**Mus musculus Fank1, Fibronectin type 3 and ankyrin repeat domains 1 protein [Q9DAM9]**

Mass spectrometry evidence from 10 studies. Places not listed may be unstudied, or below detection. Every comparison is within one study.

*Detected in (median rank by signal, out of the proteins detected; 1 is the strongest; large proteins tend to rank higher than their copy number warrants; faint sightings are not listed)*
- round spermatids [no. 830 of 6100 (2 studies, 770 to 890)]
- testis [no. 2300 of 5500 (6 studies, 2000 to 7400)]
- sperm [no. 3100 of 4700 (2 studies, 2800 to 3400)]

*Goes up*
- early pachytene vs zygotene spermatocytes, in sorted male germ cells from mouse testis: 6.3x (n=3)